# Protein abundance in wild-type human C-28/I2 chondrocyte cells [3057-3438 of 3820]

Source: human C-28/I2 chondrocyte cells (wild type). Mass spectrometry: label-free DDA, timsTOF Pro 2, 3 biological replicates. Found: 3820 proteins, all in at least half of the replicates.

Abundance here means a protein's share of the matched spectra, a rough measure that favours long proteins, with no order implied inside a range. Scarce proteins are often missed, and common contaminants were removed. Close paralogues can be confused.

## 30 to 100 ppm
ABCD1 (ATP-binding cassette sub-family D member 1); ALG2 (Alpha-1,3/1,6-mannosyltransferase ALG2); AP3S1 (AP-3 complex subunit sigma-1); APP (Amyloid-beta precursor protein); B3GLCT (Beta-1,3-glucosyltransferase); BUD23 (18S rRNA (guanine-N(7))-methyltransferase); CD63 (CD63 antigen); CEBPB (CCAAT/enhancer-binding protein beta); CENPB (Major centromere autoantigen B); CEP43 (Centrosomal protein 43); CPSF4 (Cleavage and polyadenylation specificity factor subunit 4); CTSL (Procathepsin L); DAD1 (Dolichyl-diphosphooligosaccharide--protein glycosyltransferase subunit DAD1); DNASE2 (Deoxyribonuclease-2-alpha); DNPH1 (5-hydroxymethyl-dUMP N-hydrolase); DUSP11 (RNA/RNP complex-1-interacting phosphatase).
EP400 (E1A-binding protein p400); ERCC6L (DNA excision repair protein ERCC-6-like); EXOC7 (Exocyst complex component 7); EZH2 (Histone-lysine N-methyltransferase EZH2); FAM136A (Protein FAM136A); FBXW9 (F-box/WD repeat-containing protein 9); GCSH (Glycine cleavage system H protein, mitochondrial); L2HGDH (L-2-hydroxyglutarate dehydrogenase, mitochondrial); LCLAT1 (Lysocardiolipin acyltransferase 1); LRP1 (Prolow-density lipoprotein receptor-related protein 1); MAPK14 (Mitogen-activated protein kinase 14); MAU2 (MAU2 chromatid cohesion factor homolog); MECP2 (Methyl-CpG-binding protein 2); MED27 (Mediator of RNA polymerase II transcription subunit 27); MED4 (Mediator of RNA polymerase II transcription subunit 4); METTL3 (N(6)-adenosine-methyltransferase catalytic subunit METTL3).
MFN2 (Mitofusin-2); MGARP (Protein MGARP); MRM3 (rRNA methyltransferase 3, mitochondrial); MRPL12 (Large ribosomal subunit protein bL12m); MRPL16 (Large ribosomal subunit protein uL16m); MSMO1 (Methylsterol monooxygenase 1); NAT14 (Probable N-acetyltransferase 14); NCOA3 (Nuclear receptor coactivator 3); NDUFB5 (NADH dehydrogenase [ubiquinone] 1 beta subcomplex subunit 5, mitochondrial); NFATC2IP (NFATC2-interacting protein); NMD3 (60S ribosomal export protein NMD3); NSMCE3 (Non-structural maintenance of chromosomes element 3 homolog); ORC3 (Origin recognition complex subunit 3); PAPSS2 (Bifunctional 3'-phosphoadenosine 5'-phosphosulfate synthase 2); PEX14 (Peroxisomal membrane protein PEX14); PIK3C3 (Phosphatidylinositol 3-kinase catalytic subunit type 3).
POLR1C (DNA-directed RNA polymerases I and III subunit RPAC1); POLR1E (DNA-directed RNA polymerase I subunit RPA49); PRKAG1 (5'-AMP-activated protein kinase subunit gamma-1); PRXL2A (Peroxiredoxin-like 2A); RBMS2 (RNA-binding motif, single-stranded-interacting protein 2); RIPK2 (Receptor-interacting serine/threonine-protein kinase 2); RMDN3 (Regulator of microtubule dynamics protein 3); S100A11 (Protein S100-A11); SDC1 (Syndecan-1); SEC24D (Protein transport protein Sec24D); SELENOT (Thioredoxin reductase-like selenoprotein T); SLC35F6 (Solute carrier family 35 member F6); SLC7A1 (High affinity cationic amino acid transporter 1); TERF2 (Telomeric repeat-binding factor 2); TFCP2 (Alpha-globin transcription factor CP2); UBE2H (Ubiquitin-conjugating enzyme E2 H).
UNG (Uracil-DNA glycosylase); USP15 (Ubiquitin carboxyl-terminal hydrolase 15).

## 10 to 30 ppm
AARSD1 (Alanyl-tRNA editing protein Aarsd1); ABCB10 (ATP-binding cassette sub-family B member 10, mitochondrial); ADA (Adenosine deaminase); AHNAK2 (Protein AHNAK2); AKAP13 (A-kinase anchor protein 13); AMPD2 (AMP deaminase 2); ANKRD28 (Serine/threonine-protein phosphatase 6 regulatory ankyrin repeat subunit A); AP1G2 (AP-1 complex subunit gamma-like 2); APIP (Methylthioribulose-1-phosphate dehydratase); ARAP3 (Arf-GAP with Rho-GAP domain, ANK repeat and PH domain-containing protein 3); ARHGAP17 (Rho GTPase-activating protein 17); ARHGEF7 (Rho guanine nucleotide exchange factor 7); ARK2N (Protein ARK2N); ASF1B (Histone chaperone ASF1B); ASRGL1 (Isoaspartyl peptidase/L-asparaginase); ATG5 (Autophagy protein 5); ATG9A (Autophagy-related protein 9A); ATP13A1 (Endoplasmic reticulum transmembrane helix translocase); ATP1B1 (Sodium/potassium-transporting ATPase subunit beta-1); ATP5F1D (ATP synthase F(1) complex subunit delta, mitochondrial); ATP5IF1 (ATPase inhibitor, mitochondrial); ATP6AP2 (Renin receptor); ATP6V0D1 (V-type proton ATPase subunit d 1); ATP9A (Probable phospholipid-transporting ATPase IIA).
BABAM1 (BRISC and BRCA1-A complex member 1); BAIAP2L1 (BAR/IMD domain-containing adapter protein 2-like 1); BANF1 (Barrier-to-autointegration factor); BARGIN/SH3BP1 (Bargin); BCAR1 (Breast cancer anti-estrogen resistance protein 1); BID (BH3-interacting domain death agonist); BRD2 (Bromodomain-containing protein 2); BRD9 (Bromodomain-containing protein 9); BUD13 (BUD13 homolog); C11orf54 (Ester hydrolase C11orf54); C5orf22 (UPF0489 protein C5orf22); CALCOCO2 (Calcium-binding and coiled-coil domain-containing protein 2); CAMLG (Guided entry of tail-anchored proteins factor CAMLG); CAVIN3 (Caveolae-associated protein 3); CCDC51 (Mitochondrial potassium channel); CCDC90B (Coiled-coil domain-containing protein 90B, mitochondrial); CCNH (Cyclin-H); CCNL1 (Cyclin-L1); CCNT1 (Cyclin-T1); CDC42EP3 (Cdc42 effector protein 3); CDIPT (CDP-diacylglycerol--inositol 3-phosphatidyltransferase); CDK7 (Cyclin-dependent kinase 7); CDKAL1 (Threonylcarbamoyladenosine tRNA methylthiotransferase); CEP55 (Centrosomal protein of 55 kDa).
CERCAM (Inactive glycosyltransferase 25 family member 3); CFDP1 (Craniofacial development protein 1); CHCHD4 (Mitochondrial intermembrane space import and assembly protein 40); CHD2 (Chromodomain-helicase-DNA-binding protein 2); CHMP3 (Charged multivesicular body protein 3); CHMP6 (Charged multivesicular body protein 6); CHRAC1 (Chromatin accessibility complex protein 1); CISD1 (CDGSH iron-sulfur domain-containing protein 1); CIZ1 (Cip1-interacting zinc finger protein); CNOT10 (CCR4-NOT transcription complex subunit 10); CNRIP1 (CB1 cannabinoid receptor-interacting protein 1); CNTNAP1 (Contactin-associated protein 1); COA3 (Cytochrome c oxidase assembly factor 3 homolog, mitochondrial); COA7 (Cytochrome c oxidase assembly factor 7); COMMD2 (COMM domain-containing protein 2); COMMD3 (COMM domain-containing protein 3); COQ5 (2-methoxy-6-polyprenyl-1,4-benzoquinol methylase, mitochondrial); COX20 (Cytochrome c oxidase assembly protein COX20, mitochondrial); CPT2 (Carnitine O-palmitoyltransferase 2, mitochondrial); CRYZ (Quinone oxidoreductase); CSNK1D/CSNK1E (Casein kinase I isoform delta); CTTNBP2NL (CTTNBP2 N-terminal-like protein); DDB2 (DNA damage-binding protein 2); DERL1 (Derlin-1).
DHRS7B (Dehydrogenase/reductase SDR family member 7B); DNAJB12 (DnaJ homolog subfamily B member 12); DNAJC2 (DnaJ homolog subfamily C member 2); DRG2 (Developmentally-regulated GTP-binding protein 2); DTX3L (E3 ubiquitin-protein ligase DTX3L); DUSP12 (Dual specificity protein phosphatase 12); EAPP (E2F-associated phosphoprotein); EMC8 (ER membrane protein complex subunit 8); ENOPH1 (Enolase-phosphatase E1); EPB41 (Protein 4.1); EPPK1 (Epiplakin); ESS2 (Splicing factor ESS-2 homolog); FAM111A (Serine protease FAM111A); FBXO38 (F-box only protein 38); FCF1 (rRNA-processing protein FCF1 homolog); FIS1 (Mitochondrial fission 1 protein); FLAD1 (FAD synthase); FPGS (Folylpolyglutamate synthase, mitochondrial); FSTL1 (Follistatin-related protein 1); FYTTD1 (UAP56-interacting factor); GAA (Lysosomal alpha-glucosidase); GABPA (GA-binding protein alpha chain); GALNT1 (Polypeptide N-acetylgalactosaminyltransferase 1); GFUS (GDP-L-fucose synthase).
GLIPR1 (Glioma pathogenesis-related protein 1); GNA13 (Guanine nucleotide-binding protein subunit alpha-13); GNL3L (Guanine nucleotide-binding protein-like 3-like protein); GNPAT (Dihydroxyacetone phosphate acyltransferase); GOLGA4 (Golgin subfamily A member 4); GOLPH3 (Golgi phosphoprotein 3); GOLT1B (Vesicle transport protein GOT1B); GPC1 (Glypican-1); GRN (Progranulin); GYG1 (Glycogenin-1); HAX1 (HCLS1-associated protein X-1); HIF1AN (Hypoxia-inducible factor 1-alpha inhibitor); HOOK3 (Protein Hook homolog 3); HSD17B7 (3-keto-steroid reductase/17-beta-hydroxysteroid dehydrogenase 7); HTRA2 (Serine protease HTRA2, mitochondrial); HYCC1 (Hyccin); IFI35 (Interferon-induced 35 kDa protein); IFT25 (Intraflagellar transport protein 25 homolog); IGF1R (Insulin-like growth factor 1 receptor); INTS5 (Integrator complex subunit 5); IREB2 (Iron-responsive element-binding protein 2); ITGB3 (Integrin beta-3); ITPR2 (Inositol 1,4,5-trisphosphate-gated calcium channel ITPR2); JUND (Transcription factor JunD).
KAT8 (Histone acetyltransferase KAT8); KIF22 (Kinesin-like protein KIF22); KLHL22 (Kelch-like protein 22); KRR1 (KRR1 small subunit processome component homolog); LANCL1 (Glutathione S-transferase LANCL1); LIG3 (DNA ligase 3); LPCAT1 (Lysophosphatidylcholine acyltransferase 1); LPCAT2 (Lysophosphatidylcholine acyltransferase 2); LRRC40 (Leucine-rich repeat-containing protein 40); LRRC8A (Volume-regulated anion channel subunit LRRC8A); LYPLAL1 (Lysophospholipase-like protein 1); LYRM7 (Complex III assembly factor LYRM7); LZIC (Protein LZIC); MAIP1 (m-AAA protease-interacting protein 1, mitochondrial); MAN1B1 (Endoplasmic reticulum mannosyl-oligosaccharide 1,2-alpha-mannosidase); MAPK9 (Mitogen-activated protein kinase 9); MAPKAPK2 (MAP kinase-activated protein kinase 2); MAZ (Myc-associated zinc finger protein); MED14 (Mediator of RNA polymerase II transcription subunit 14); MED8 (Mediator of RNA polymerase II transcription subunit 8); MGAT2 (Alpha-1,6-mannosyl-glycoprotein 2-beta-N-acetylglucosaminyltransferase); MICU2 (Calcium uptake protein 2, mitochondrial); MIDEAS (Mitotic deacetylase-associated SANT domain protein); MLF2 (Myeloid leukemia factor 2).
MMP14 (Matrix metalloproteinase-14); MNAT1 (CDK-activating kinase assembly factor MAT1); MOB4 (MOB-like protein phocein); MORC2 (ATPase MORC2); MPZL1 (Myelin protein zero-like protein 1); MRGBP (MRG/MORF4L-binding protein); MRPL27 (Large ribosomal subunit protein bL27m); MRPL49 (Large ribosomal subunit protein mL49); MRPL54 (Large ribosomal subunit protein mL54); MRPL55 (Large ribosomal subunit protein mL55); MRPS14 (Small ribosomal subunit protein uS14m); MRPS21 (Small ribosomal subunit protein bS21m); MRTFA (Myocardin-related transcription factor A); MSI1 (RNA-binding protein Musashi homolog 1); MTCL2 (Microtubule cross-linking factor 2); MTHFS (5-formyltetrahydrofolate cyclo-ligase); MTMR12 (Myotubularin-related protein 12); MYO5A (Unconventional myosin-Va); NAA40 (N-alpha-acetyltransferase 40); NCAPH2 (Condensin-2 complex subunit H2); NDC1 (Nucleoporin NDC1); NDUFAF2 (NADH dehydrogenase [ubiquinone] 1 alpha subcomplex assembly factor 2); NEXN (Nexilin); NFIC (Nuclear factor 1 C-type).
NFYA (Nuclear transcription factor Y subunit alpha); NGDN (Neuroguidin); NIF3L1 (NIF3-like protein 1); NISCH (Nischarin); NME4 (Nucleoside diphosphate kinase, mitochondrial); NRM (Nurim); NT5DC3 (5'-nucleotidase domain-containing protein 3); NUF2 (Kinetochore protein Nuf2); NUMB (Protein numb homolog); OBSL1 (Obscurin-like protein 1); OCRL (Inositol polyphosphate 5-phosphatase OCRL); OSBPL2 (Oxysterol-binding protein-related protein 2); OSGEP (tRNA N6-adenosine threonylcarbamoyltransferase); PAK4 (Serine/threonine-protein kinase PAK 4); PARP2 (Poly [ADP-ribose] polymerase 2); PC (Pyruvate carboxylase, mitochondrial); PDPR (Pyruvate dehydrogenase phosphatase regulatory subunit, mitochondrial); PEDS1 (Plasmanylethanolamine desaturase 1); PELO (Protein pelota homolog); PEX3 (Peroxisomal biogenesis factor 3); PGP (Glycerol-3-phosphate phosphatase); PHF10 (PHD finger protein 10); PHF14 (PHD finger protein 14); PHYH (Phytanoyl-CoA dioxygenase, peroxisomal).
PIK3R4 (Phosphoinositide 3-kinase regulatory subunit 4); PITHD1 (PITH domain-containing protein 1); PKN1 (Serine/threonine-protein kinase N1); PLEKHA2 (Pleckstrin homology domain-containing family A member 2); PLS1 (Plastin-1); PLSCR3 (Phospholipid scramblase 3); PNPLA6 (Patatin-like phospholipase domain-containing protein 6); POLE (DNA polymerase epsilon catalytic subunit A); POLE2 (DNA polymerase epsilon subunit 2); POLR1B (DNA-directed RNA polymerase I subunit RPA2); POLR2G (DNA-directed RNA polymerase II subunit RPB7); PPIE (Peptidyl-prolyl cis-trans isomerase E); PPP1R12C (Protein phosphatase 1 regulatory subunit 12C); PPP1R13B (Apoptosis-stimulating of p53 protein 1); PPP1R14B (Protein phosphatase 1 regulatory subunit 14B); PPP2R2D (Serine/threonine-protein phosphatase 2A 55 kDa regulatory subunit B delta isoform); PPP3CA (Protein phosphatase 3 catalytic subunit alpha); PPP4R1 (Serine/threonine-protein phosphatase 4 regulatory subunit 1); PPP4R3A (Serine/threonine-protein phosphatase 4 regulatory subunit 3A); PSMD5 (26S proteasome non-ATPase regulatory subunit 5); PSMG3 (Proteasome assembly chaperone 3); PUS7 (Pseudouridylate synthase 7 homolog); QTRT2 (Queuine tRNA-ribosyltransferase accessory subunit 2); RAD18 (E3 ubiquitin-protein ligase RAD18).
RANBP6 (Ran-binding protein 6); RBBP6 (E3 ubiquitin-protein ligase RBBP6); RBM5 (RNA-binding protein 5); RDH13 (Retinol dehydrogenase 13); RETREG3 (Reticulophagy regulator 3); RHOC (Rho-related GTP-binding protein RhoC); RHOT2 (Mitochondrial Rho GTPase 2); RMND5A (E3 ubiquitin-protein transferase RMND5A); RP2 (Protein XRP2); RPF1 (Ribosome production factor 1); RPS6KA5 (Ribosomal protein S6 kinase alpha-5); RRAGC/RRAGD (Ras-related GTP-binding protein C); RRP15 (RRP15-like protein); RRP36 (Ribosomal RNA processing protein 36 homolog); RRP7A (Ribosomal RNA-processing protein 7 homolog A); RTN4IP1 (NAD(P)H oxidoreductase RTN4IP1, mitochondrial); RUFY2 (RUN and FYVE domain-containing protein 2); RWDD1 (RWD domain-containing protein 1); SBNO1 (Protein strawberry notch homolog 1); SCAMP4 (Secretory carrier-associated membrane protein 4); SDAD1 (Protein SDA1 homolog); SDC2 (Syndecan-2); SDF2 (Stromal cell-derived factor 2); SELENOF (Selenoprotein F).
SHC1 (SHC-transforming protein 1); SIRT1 (NAD-dependent protein deacetylase sirtuin-1); SKIC2 (Superkiller complex protein 2); SKIC3 (Superkiller complex protein 3); SLC25A25 (Mitochondrial adenyl nucleotide antiporter SLC25A25); SLC30A7 (Zinc transporter 7); SMC6 (Structural maintenance of chromosomes protein 6); SMTN (Smoothelin); SNAPC1 (snRNA-activating protein complex subunit 1); SORD (Sorbitol dehydrogenase); SPINDOC (Spindlin interactor and repressor of chromatin-binding protein); SPOUT1 (28S rRNA (uridine-N(3))-methyltransferase); SPR (Sepiapterin reductase); SRCAP (Helicase SRCAP); STAG1 (Cohesin subunit SA-1); STAMBP (STAM-binding protein); STK10 (Serine/threonine-protein kinase 10); STRBP (Spermatid perinuclear RNA-binding protein); SUSD5 (Sushi domain-containing protein 5); SUZ12 (Polycomb protein SUZ12); SYNM (Synemin); TACC3 (Transforming acidic coiled-coil-containing protein 3); TAF2 (Transcription initiation factor TFIID subunit 2); TAF4 (Transcription initiation factor TFIID subunit 4).
TARS2 (Threonine--tRNA ligase, mitochondrial); TATDN1 (Deoxyribonuclease TATDN1); TBC1D5 (TBC1 domain family member 5); TBC1D9B (TBC1 domain family member 9B); TBK1 (Serine/threonine-protein kinase TBK1); TCEAL3 (Transcription elongation factor A protein-like 3); TDP1 (Tyrosyl-DNA phosphodiesterase 1); TENM3 (Teneurin-3); TFDP1 (Transcription factor Dp-1); TGFB1 (Transforming growth factor beta-1 proprotein); TIMELESS (Protein timeless homolog); TIMM13 (Mitochondrial import inner membrane translocase subunit Tim13); TIMM29 (Mitochondrial import inner membrane translocase subunit Tim29); TINAGL1 (Tubulointerstitial nephritis antigen-like); TMA16 (Translation machinery-associated protein 16); TMEM106B (Transmembrane protein 106B); TMEM209 (Transmembrane protein 209); TMEM30A (Cell cycle control protein 50A); TMEM65 (Transmembrane protein 65); TMEM70 (Transmembrane protein 70, mitochondrial); TNKS1BP1 (182 kDa tankyrase-1-binding protein); TOLLIP (Toll-interacting protein); TOMM7 (Mitochondrial import receptor subunit TOM7 homolog); TOPBP1 (DNA topoisomerase 2-binding protein 1).
TOX4 (TOX high mobility group box family member 4); TRAFD1 (TRAF-type zinc finger domain-containing protein 1); TRIP11 (Thyroid receptor-interacting protein 11); TRIP4 (Activating signal cointegrator 1); TRMT1 (tRNA (guanine(26)-N(2))-dimethyltransferase); TRNT1 (CCA tRNA nucleotidyltransferase 1, mitochondrial); TST (Thiosulfate sulfurtransferase); TTC19 (Tetratricopeptide repeat protein 19, mitochondrial); UBA52 (Ubiquitin-ribosomal protein eL40 fusion protein); UBL4A (Ubiquitin-like protein 4A); UBQLN4 (Ubiquilin-4); UHRF2 (E3 ubiquitin-protein ligase UHRF2); URB2 (Unhealthy ribosome biogenesis protein 2 homolog); UXS1 (UDP-glucuronic acid decarboxylase 1); VAC14 (Protein VAC14 homolog); VPS33B (Vacuolar protein sorting-associated protein 33B); WDR44 (WD repeat-containing protein 44); WDR76 (WD repeat-containing protein 76); WRNIP1 (ATPase WRNIP1); XPO6 (Exportin-6); YIPF5 (Protein YIPF5); ZC3H13 (Zinc finger CCCH domain-containing protein 13); ZFP91 (E3 ubiquitin-protein ligase ZFP91); ZHX3 (Zinc fingers and homeoboxes protein 3).
ZNF593 (Zinc finger protein 593); ZNF706 (Zinc finger protein 706); ZNF787 (Zinc finger protein 787); ZNF791 (Zinc finger protein 791).